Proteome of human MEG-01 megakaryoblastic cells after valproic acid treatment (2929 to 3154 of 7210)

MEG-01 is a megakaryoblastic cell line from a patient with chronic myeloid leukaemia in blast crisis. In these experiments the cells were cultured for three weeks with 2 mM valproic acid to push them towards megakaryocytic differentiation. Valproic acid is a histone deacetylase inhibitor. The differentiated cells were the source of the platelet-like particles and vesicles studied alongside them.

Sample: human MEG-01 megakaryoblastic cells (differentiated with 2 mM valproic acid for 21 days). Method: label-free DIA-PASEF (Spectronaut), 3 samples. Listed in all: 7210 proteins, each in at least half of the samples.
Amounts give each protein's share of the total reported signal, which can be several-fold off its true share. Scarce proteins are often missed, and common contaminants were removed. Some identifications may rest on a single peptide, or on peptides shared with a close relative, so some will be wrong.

symbol	accession	protein	amount (ppm)
DFFA	O00273	DNA fragmentation factor subunit alpha	41
IPO4	Q8TEX9	Importin-4	41
ALG5	Q9Y673	Dolichyl-phosphate beta-glucosyltransferase	41
GNPNAT1	Q96EK6	Glucosamine 6-phosphate N-acetyltransferase	41
RAI14	Q9P0K7	Ankycorbin	41
Q6ZSR9	Q6ZSR9	Uncharacterized protein FLJ45252	41
EEFSEC	P57772	Selenocysteine-specific elongation factor	41
SYNJ2BP	P57105	Synaptojanin-2-binding protein	41
DHRS1	Q96LJ7	Dehydrogenase/reductase SDR family member 1	41
POLR1D	P0DPB6	DNA-directed RNA polymerases I and III subunit RPAC2	41
CSNK2A2	P19784	Casein kinase II subunit alpha'	41
CDK2	P24941	Cyclin-dependent kinase 2	41
PAPOLA	P51003	Poly(A) polymerase alpha	41
PPIP5K2	O43314	Inositol hexakisphosphate and diphosphoinositol-pentakisphosphate kinase 2	41
SH3PXD2B	A1X283	SH3 and PX domain-containing protein 2B	41
POLRMT	O00411	DNA-directed RNA polymerase, mitochondrial	41
PI4KA	P42356	Phosphatidylinositol 4-kinase alpha	41
ARPC5	O15511	Actin-related protein 2/3 complex subunit 5	41
PPM1A	P35813	Protein phosphatase 1A	41
CTBS	Q01459	Di-N-acetylchitobiase	41
ACOX1	Q15067	Peroxisomal acyl-coenzyme A oxidase 1	41
HDAC6	Q9UBN7	Protein deacetylase HDAC6	41
ALDH16A1	Q8IZ83	Aldehyde dehydrogenase family 16 member A1	41
CBX5	P45973	Chromobox protein homolog 5	41
GGCX	P38435	Vitamin K-dependent gamma-carboxylase	41
IGFBP4	P22692	Insulin-like growth factor-binding protein 4	41
BCL2L1	Q07817	Bcl-2-like protein 1	41
UBE3A	Q05086	Ubiquitin-protein ligase E3A	41
WBP4	O75554	WW domain-binding protein 4	41
EXOSC10	Q01780	Exosome complex component 10	41
PGLS	O95336	6-phosphogluconolactonase	41
UXT	Q9UBK9	Protein UXT	41
CEMIP2	Q9UHN6	Cell surface hyaluronidase CEMIP2	41
DDX53	Q86TM3	Probable ATP-dependent RNA helicase DDX53	41
MDC1	Q14676	Mediator of DNA damage checkpoint protein 1	41
YTHDC1	Q96MU7	YTH domain-containing protein 1	41
PAF1	Q8N7H5	RNA polymerase II-associated factor 1 homolog	41
THOC1	Q96FV9	THO complex subunit 1	41
NGDN	Q8NEJ9	Neuroguidin	41
EXOSC5	Q9NQT4	Exosome complex component RRP46	41
GNPDA2	Q8TDQ7	Glucosamine-6-phosphate deaminase 2	41
FRRS1	Q6ZNA5	Ferric-chelate reductase 1	41
EXTL2	Q9UBQ6	Exostosin-like 2	41
NDUFB6	O95139	NADH dehydrogenase [ubiquinone] 1 beta subcomplex subunit 6	41
ARHGEF33	A8MVX0	Rho guanine nucleotide exchange factor 33	41
TRAM1	Q15629	Translocating chain-associated membrane protein 1	41
ADO	Q96SZ5	2-aminoethanethiol dioxygenase	41
XRN1	Q8IZH2	5'-3' exoribonuclease 1	41
MYBPC2	Q14324	Myosin-binding protein C, fast-type	41
GDPD1	Q8N9F7	Lysophospholipase D GDPD1	41
TEFM	Q96QE5	Transcription elongation factor, mitochondrial	41
SLC16A3	O15427	Monocarboxylate transporter 4	41
UBE2Q1	Q7Z7E8	Ubiquitin-conjugating enzyme E2 Q1	41
CWC22	Q9HCG8	Pre-mRNA-splicing factor CWC22 homolog	40
METTL5	Q9NRN9	rRNA N(6)-adenosine-methyltransferase METTL5	40
RIC8A	Q9NPQ8	Chaperone Ric-8A	40
SLC25A15	Q9Y619	Mitochondrial ornithine transporter 1	40
USP15	Q9Y4E8	Ubiquitin carboxyl-terminal hydrolase 15	40
STX5	Q13190	Syntaxin-5	40
NME2P1	O60361	Putative nucleoside diphosphate kinase	40
MKRN2	Q9H000	E3 ubiquitin-protein ligase makorin-2	40
CDK5RAP3	Q96JB5	CDK5 regulatory subunit-associated protein 3	40
CAV1	Q03135	Caveolin-1	40
CENPB	P07199	Major centromere autoantigen B	40
PLBD2	Q8NHP8	Putative phospholipase B-like 2	40
SCFD2	Q8WU76	Sec1 family domain-containing protein 2	40
RUNX1	Q01196	Runt-related transcription factor 1	40
NCF4	Q15080	Neutrophil cytosol factor 4	40
RFK	Q969G6	Riboflavin kinase	40
PPP1R12C	Q9BZL4	Protein phosphatase 1 regulatory subunit 12C	40
PTPRA	P18433	Receptor-type tyrosine-protein phosphatase alpha	40
EIF4H	Q15056	Eukaryotic translation initiation factor 4H	40
TRAPPC5	Q8IUR0	Trafficking protein particle complex subunit 5	40
TIA1	P31483	Cytotoxic granule associated RNA binding protein TIA1	40
MAGEC2	Q9UBF1	Melanoma-associated antigen C2	40
CBLL1	Q75N03	E3 ubiquitin-protein ligase Hakai	40
GIGYF2	Q6Y7W6	GRB10-interacting GYF protein 2	40
SCRN2	Q96FV2	Secernin-2	40
RFC2	P35250	Replication factor C subunit 2	40
CPNE8	Q86YQ8	Copine-8	40
TNS3	Q68CZ2	Tensin-3	40
MSH6	P52701	DNA mismatch repair protein Msh6	40
CALCOCO1	Q9P1Z2	Calcium-binding and coiled-coil domain-containing protein 1	40
PRPF38A	Q8NAV1	Pre-mRNA-splicing factor 38A	40
CUL4A	Q13619	Cullin-4A	40
TRMT1L	Q7Z2T5	tRNA (guanine(27)-N(2))-dimethyltransferase	40
PARS2	Q7L3T8	Probable proline--tRNA ligase, mitochondrial	40
RABL6	Q3YEC7	Rab-like protein 6	40
ACAT2	Q9BWD1	Acetyl-CoA acetyltransferase, cytosolic	40
EXOC2	Q96KP1	Exocyst complex component 2	40
BIN1	O00499	Myc box-dependent-interacting protein 1	40
FAM210A	Q96ND0	Protein FAM210A	40
CNOT3	O75175	CCR4-NOT transcription complex subunit 3	40
EDEM3	Q9BZQ6	ER degradation-enhancing alpha-mannosidase-like protein 3	40
PIK3AP1	Q6ZUJ8	Phosphoinositide 3-kinase adapter protein 1	40
TOMM22	Q9NS69	Mitochondrial import receptor subunit TOM22 homolog	40
NCKIPSD	Q9NZQ3	NCK-interacting protein with SH3 domain	40
RAB27A	P51159	Ras-related protein Rab-27A	40
MRPS5	P82675	Small ribosomal subunit protein uS5m	40
GPKOW	Q92917	G-patch domain and KOW motifs-containing protein	39
CDK9	P50750	Cyclin-dependent kinase 9	39
LSG1	Q9H089	Large subunit GTPase 1 homolog	39
MBP	P02686	Myelin basic protein	39
TES	Q9UGI8	Testin	39
PRPSAP1	Q14558	Phosphoribosyl pyrophosphate synthase-associated protein 1	39
COX8A	P10176	Cytochrome c oxidase subunit 8A, mitochondrial	39
CPSF7	Q8N684	Cleavage and polyadenylation specificity factor subunit 7	39
AKR7A2	O43488	Aflatoxin B1 aldehyde reductase member 2	39
NHLRC2	Q8NBF2	NHL repeat-containing protein 2	39
EXOC5	O00471	Exocyst complex component 5	39
DPP3	Q9NY33	Dipeptidyl peptidase 3	39
GDE1	Q9NZC3	Glycerophosphodiester phosphodiesterase 1	39
FMNL2	Q96PY5	Formin-like protein 2	39
ERCC2	P18074	General transcription and DNA repair factor IIH helicase subunit XPD	39
SCPEP1	Q9HB40	Retinoid-inducible serine carboxypeptidase	39
POP4	O95707	Ribonuclease P protein subunit p29	39
CA13	Q8N1Q1	Carbonic anhydrase 13	39
TOMM40	O96008	Mitochondrial import receptor subunit TOM40 homolog	39
CCDC127	Q96BQ5	Coiled-coil domain-containing protein 127	39
TMEM104	Q8NE00	Transmembrane protein 104	39
TIMM29	Q9BSF4	Mitochondrial import inner membrane translocase subunit Tim29	39
APP	P05067	Amyloid-beta precursor protein	39
RCOR3	Q9P2K3	REST corepressor 3	39
BTF3	P20290	Transcription factor BTF3	39
YRDC	Q86U90	Threonylcarbamoyl-AMP synthase	39
ELOA	Q14241	Elongin-A	39
ELP6	Q0PNE2	Elongator complex protein 6	39
CTBP2	P56545	C-terminal-binding protein 2	39
MRPL53	Q96EL3	Large ribosomal subunit protein mL53	39
PEX14	O75381	Peroxisomal membrane protein PEX14	39
TBL2	Q9Y4P3	Transducin beta-like protein 2	39
IL21R	Q9HBE5	Interleukin-21 receptor	39
DENND3	A2RUS2	DENN domain-containing protein 3	39
MRPS24	Q96EL2	Small ribosomal subunit protein uS3m	38
MTMR9	Q96QG7	Myotubularin-related protein 9	38
RER1	O15258	Protein RER1	38
DNAJC2	Q99543	DnaJ homolog subfamily C member 2	38
MYO1B	O43795	Unconventional myosin-Ib	38
SLC4A7	Q9Y6M7	Sodium bicarbonate cotransporter 3	38
TRAPPC11	Q7Z392	Trafficking protein particle complex subunit 11	38
CDK2AP1/CDK2AP2	O14519	Cyclin-dependent kinase 2-associated protein 1	38
PDZD8	Q8NEN9	PDZ domain-containing protein 8	38
SMIM24	O75264	Small integral membrane protein 24	38
NELFA	Q9H3P2	Negative elongation factor A	38
MFN1	Q8IWA4	Mitofusin-1	38
PIP4P2	Q8N4L2	Type 2 phosphatidylinositol 4,5-bisphosphate 4-phosphatase	38
CCDC59	Q9P031	Thyroid transcription factor 1-associated protein 26	38
RPS19BP1	Q86WX3	Active regulator of SIRT1	38
DUSP3	P51452	Dual specificity protein phosphatase 3	38
BCL2L13	Q9BXK5	Bcl-2-like protein 13	38
FLYWCH2	Q96CP2	FLYWCH family member 2	38
WASHC4	Q2M389	WASH complex subunit 4	38
MT-CO3	P00414	Cytochrome c oxidase subunit 3	38
RAB4A	P20338	Ras-related protein Rab-4A	38
ZCCHC8	Q6NZY4	Zinc finger CCHC domain-containing protein 8	38
RFT1	Q96AA3	Man(5)GlcNAc(2)-PP-dolichol translocation protein RFT1	38
DNAJC19	Q96DA6	Mitochondrial import inner membrane translocase subunit TIM14	38
MGST1	P10620	Microsomal glutathione S-transferase 1	38
SDAD1	Q9NVU7	Protein SDA1 homolog	38
PIR	O00625	Pirin	38
FAHD1	Q6P587	Oxaloacetate tautomerase FAHD1, mitochondrial	38
RPAP3	Q9H6T3	RNA polymerase II-associated protein 3	38
MMS19	Q96T76	MMS19 nucleotide excision repair protein homolog	38
GRIPAP1	Q4V328	GRIP1-associated protein 1	38
WDR4	P57081	tRNA (guanine-N(7)-)-methyltransferase non-catalytic subunit WDR4	38
ARFGAP2	Q8N6H7	ADP-ribosylation factor GTPase-activating protein 2	38
UTP25	Q68CQ4	U3 small nucleolar RNA-associated protein 25 homolog	38
BRD2	P25440	Bromodomain-containing protein 2	38
CSNK1D	P48730	Casein kinase I isoform delta	38
EIF4G3	O43432	Eukaryotic translation initiation factor 4 gamma 3	38
CDKN2AIP	Q9NXV6	CDKN2A-interacting protein	38
DNM1	Q05193	Dynamin-1	38
CDK11B	P21127	Cyclin-dependent kinase 11B	38
AATF	Q9NY61	Protein AATF	38
SMN1	Q16637	Survival motor neuron protein	37
DPF2	Q92785	Zinc finger protein ubi-d4	37
PEA15	Q15121	Astrocytic phosphoprotein PEA-15	37
METAP1	P53582	Methionine aminopeptidase 1	37
STX3	Q13277	Syntaxin-3	37
SELENOT	P62341	Thioredoxin reductase-like selenoprotein T	37
ZMYND8	Q9ULU4	MYND-type zinc finger-containing chromatin reader ZMYND8	37
S100A8	P05109	Protein S100-A8	37
LZTFL1	Q9NQ48	Leucine zipper transcription factor-like protein 1	37
ARMC8	Q8IUR7	Armadillo repeat-containing protein 8	37
BAZ2A	Q9UIF9	Bromodomain adjacent to zinc finger domain protein 2A	37
CYP4F22	Q6NT55	Ultra-long-chain fatty acid omega-hydroxylase	37
TAF12	Q16514	Transcription initiation factor TFIID subunit 12	37
CASP4	P49662	Caspase-4	37
NOB1	Q9ULX3	RNA-binding protein NOB1	37
POGLUT2	Q6UW63	Protein O-glucosyltransferase 2	37
P3H3	Q8IVL6	Prolyl 3-hydroxylase 3	37
NMNAT1	Q9HAN9	Nicotinamide/nicotinic acid mononucleotide adenylyltransferase 1	37
LNPK	Q9C0E8	Endoplasmic reticulum junction formation protein lunapark	37
FOXK2	Q01167	Forkhead box protein K2	37
NBEAL2	Q6ZNJ1	Neurobeachin-like protein 2	37
ARFGAP1	Q8N6T3	ADP-ribosylation factor GTPase-activating protein 1	37
ELMO2	Q96JJ3	Engulfment and cell motility protein 2	37
TMA7	Q9Y2S6	Translation machinery-associated protein 7	37
ARL6IP1	Q15041	ADP-ribosylation factor-like protein 6-interacting protein 1	37
CMTM6	Q9NX76	CKLF-like MARVEL transmembrane domain-containing protein 6	37
SLC25A17	O43808	Peroxisomal membrane protein PMP34	37
PGM3	O95394	Phosphoacetylglucosamine mutase	37
EDC3	Q96F86	Enhancer of mRNA-decapping protein 3	37
TERF2	Q15554	Telomeric repeat-binding factor 2	37
STK38L	Q9Y2H1	Serine/threonine-protein kinase 38-like	37
IP6K1	Q92551	Inositol hexakisphosphate kinase 1	37
COA6	Q5JTJ3	Cytochrome c oxidase assembly factor 6 homolog	37
ARHGAP6	O43182	Rho GTPase-activating protein 6	37
NOP16	Q9Y3C1	Nucleolar protein 16	37
UBE3C	Q15386	Ubiquitin-protein ligase E3C	37
DDX31	Q9H8H2	ATP-dependent DNA helicase DDX31	37
MRPL34	Q9BQ48	Large ribosomal subunit protein bL34m	37
DAPK3	O43293	Death-associated protein kinase 3	37
YIPF4	Q9BSR8	Protein YIPF4	36
WDR44	Q5JSH3	WD repeat-containing protein 44	36
TRMT112	Q9UI30	Multifunctional methyltransferase subunit TRM112-like protein	36
GATM	P50440	Glycine amidinotransferase, mitochondrial	36
PSMD9	O00233	26S proteasome non-ATPase regulatory subunit 9	36
DHX33	Q9H6R0	ATP-dependent RNA helicase DHX33	36
NUP50	Q9UKX7	Nuclear pore complex protein Nup50	36
MAD1L1	Q9Y6D9	Mitotic spindle assembly checkpoint protein MAD1	36
SH3GL3	Q99963	Endophilin-A3	36
PALM2AKAP2	Q9Y2D5	PALM2-AKAP2 fusion protein	36
RSL24D1	Q9UHA3	Probable ribosome biogenesis protein RLP24	36
EVL	Q9UI08	Ena/VASP-like protein	36
COG4	Q9H9E3	Conserved oligomeric Golgi complex subunit 4	36